## Saccharomyces cerevisiae TRX2 – Thioredoxin-2 [P22803]

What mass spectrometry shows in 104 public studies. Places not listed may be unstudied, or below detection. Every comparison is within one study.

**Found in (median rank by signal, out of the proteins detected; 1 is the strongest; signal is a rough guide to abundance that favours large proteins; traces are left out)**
  colonies: #27 of 2500 (1 study)
  cultured cells: #240 of 2800 (91 studies, middle half 160 to 370)
  meiotic cells: #320 of 2600 (1 study)
  yeast bread (Triticum aestivum with Saccharomyces cerevisiae): #560 of 1400 (1 study)

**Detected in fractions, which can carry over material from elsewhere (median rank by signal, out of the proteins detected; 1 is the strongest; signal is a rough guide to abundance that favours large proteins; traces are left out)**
  cultured cells, cytosol: #300 of 2600 (1 study)
  cultured cells, soluble fraction: #320 of 2700 (3 studies, 110 to 320)
  cultured cells, vacuoles: #320 of 2000 (1 study)
  cultured cells, polysome fraction F2 (disomes): #240 of 920 (1 study)
  cultured cells, nucleus: #470 of 3300 (1 study)
  cultured cells, polysome fraction F3: #250 of 840 (1 study)
  cultured cells, monosome fraction F1: #280 of 1000 (1 study)
  cultured cells, mitochondria: #520 of 3300 (2 studies, 400 to 640)
  cultured cells, insoluble fraction: #500 of 3000 (2 studies, 240 to 770)
  cultured cells, 24,000 g pellet: #700 of 3400 (1 study)
  cultured cells, 12,000 g pellet: #810 of 3600 (1 study)
  cultured cells, chromatin: #970 of 4000 (1 study)
  cultured cells, 3,000 g pellet: #1100 of 3900 (1 study)
  cultured cells, 6,000 g pellet: #1100 of 4000 (1 study)

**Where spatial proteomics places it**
  cytosol: yeast cells

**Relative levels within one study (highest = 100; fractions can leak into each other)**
  fractions of cultured cells: whole 100, carbonate-washed membranes 89, crude membranes 72, ER membranes, Rtn1 immunoisolation 53
  fractions of cultured cells: cytosol 100, 3,000 g pellet 30, 24,000 g pellet 29, 12,000 g pellet 26, down to 78,000 g pellet 14

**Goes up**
  wild-type Saccharomyces cerevisiae cells grown in SCD medium; tunicamycin (4 h) vs untreated: 2.1x (n=4)
  wild-type Saccharomyces cerevisiae cells grown in SCD medium; tunicamycin (4 h) vs untreated, in rpn4 deletion cells: 1.7x (n=4)
  BY4741 yeast cells; NatB catalytic subunit (naa20) knockout vs wild type, both in synthetic complete medium at 30 °C: 2x (n=4)
  chromatin fraction of alpha-factor G1-arrested Saccharomyces cerevisiae cells; Zeocin vs untreated, in wild-type cells: 1.4x (n=3)
  Saccharomyces cerevisiae cells; 42 °C for 60 min vs 25 °C, wild type: 1.7x (n=3)
  Saccharomyces cerevisiae wild-type BY4742 cells grown in SCD medium; H2O2 (0.4 mM, 1 h) vs unstressed, wild-type strain: 2.6x (n=4)
  Saccharomyces cerevisiae homogenic eIF4G1-only strain cells grown in SCD medium; H2O2 (0.4 mM, 1 h) vs unstressed, eIF4G1-only strain: 2.4x (n=4)
  Saccharomyces cerevisiae homogenic eIF4G2-only strain cells grown in SCD medium; H2O2 (0.4 mM, 1 h) vs unstressed, eIF4G2-only strain: 2.1x (n=3)
  Saccharomyces cerevisiae BY4741 cells grown in YPD; 41°C for 4 h vs 25°C, in wild-type: 3.2x (n=3)
  Saccharomyces cerevisiae BY4741 cells grown in YPD; tif51A-3 eIF5A mutant vs wild-type, both at 25°C: 2.1x (n=3)
  clarified lysate of Saccharomyces cerevisiae BY4742 cells from log-phase culture; desiccated and rehydrated soluble fraction vs total lysate: 2.2x (n=3)
  whole-cell homogenate of Saccharomyces cerevisiae (strain SSY122) cells grown in SCD medium; 8 mM DTT (2 h) vs untreated: 1.6x (n=3)
  haploid Saccharomyces cerevisiae cells grown in SCD medium; prior heat shock vs no heat shock, 1 h glucose starvation: 2.4x (n=4)

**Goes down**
  Saccharomyces cerevisiae cells; Hsf1 depletion with Msn2/Msn4 deletion vs wild type, at 37 °C for 60 min: 1.7x (n=2)
  sucrose gradient fractions of formaldehyde-crosslinked cytoplasmic extracts from Saccharomyces cerevisiae BY4741 cells; 0.45 mM H2O2 (15 min) vs untreated, monosome fraction: 1.9x (n=4)
  Saccharomyces cerevisiae BY4741 yeast cells; spe1 deletion vs wild type, both under 6 h nitrogen starvation: 2.6x (n=4)
  Saccharomyces cerevisiae whole-cell lysates from liquid culture; Cdc48 C115S mutant vs wild type, at 24 h of growth: 2.5x (n=4)
  Saccharomyces cerevisiae W303-derived yeast cells; pho81 deletion vs wild type, both under phosphate starvation: 1.7x (n=3)
  Saccharomyces cerevisiae W303-derived yeast cells; atg13 pho81 double deletion vs wild type, both under phosphate starvation: 1.6x (n=3)
  Saccharomyces cerevisiae W303-derived yeast cells; atg13 deletion vs wild type, both under nitrogen starvation: 2.6x (n=3)
  Saccharomyces cerevisiae W303-derived yeast cells; atg13 pho81 double deletion vs wild type, both under nitrogen starvation: 2.5x (n=3)

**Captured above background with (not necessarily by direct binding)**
  anti-HA pull-downs from Saccharomyces cerevisiae cell lysates; HA-PUB1 mutant N pull-down vs background control pull-down: 4.5x (n=5)
  anti-FLAG pull-downs from Saccharomyces cerevisiae cells; Taf2-Flag pull-down vs untagged strain: 2.3x (n=3)
  streptavidin pull-downs from Saccharomyces cerevisiae cells; Tpk1-TurboID pull-down vs wild type without TurboID: 3.5x (n=2)
  streptavidin pull-downs from biotin-labelled Saccharomyces cerevisiae cells treated with rapamycin (200 ng/ml, 30 min); TurboID-V5-Rts3 vs TurboID-V5-Envy: 2.6x (n=3)